Sus scrofa NP_001001534.1, ryanodine receptor 1

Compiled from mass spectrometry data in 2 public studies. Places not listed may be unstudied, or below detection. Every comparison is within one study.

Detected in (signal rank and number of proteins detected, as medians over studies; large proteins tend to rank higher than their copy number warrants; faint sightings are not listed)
* triceps brachii muscle: #68 of 950 (1 study)
* skeletal muscle (upper arm): #90 of 1600 (1 study)
* biceps femoris muscle: #69 of 910 (1 study)
* skeletal muscle (thigh): #97 of 1700 (1 study)
* skeletal muscle: #110 of 1800 (2 studies, 100 to 120)

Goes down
* DMD exon 52 deletion vs wild type, younger than 1 week — skeletal muscle of domestic pigs — 2× (n=4)